Rattus norvegicus Mapk8ip1 C-Jun-amino-terminal kinase-interacting protein 1 [Q9R237]

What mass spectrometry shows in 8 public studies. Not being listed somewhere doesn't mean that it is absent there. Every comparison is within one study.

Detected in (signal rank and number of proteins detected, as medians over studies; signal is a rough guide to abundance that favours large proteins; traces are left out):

- lateral septum: no. 1800 of 3800 (1 study)
- spinal cord: no. 3600 of 6200 (3 studies, 2700 to 4900)
- neurointermediate lobe of pituitary: no. 4200 of 7800 (1 study)
- hippocampus: no. 4500 of 8500 (2 studies, 3800 to 5200)
- INS-1E cells: no. 6300 of 10000 (1 study)

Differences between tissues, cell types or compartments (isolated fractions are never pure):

- cytoplasm vs total lysate, in Rattus norvegicus INS-1E cells: 1.6-fold higher (n=3)
- nucleus vs total lysate, in Rattus norvegicus INS-1E cells: 2-fold higher (n=3)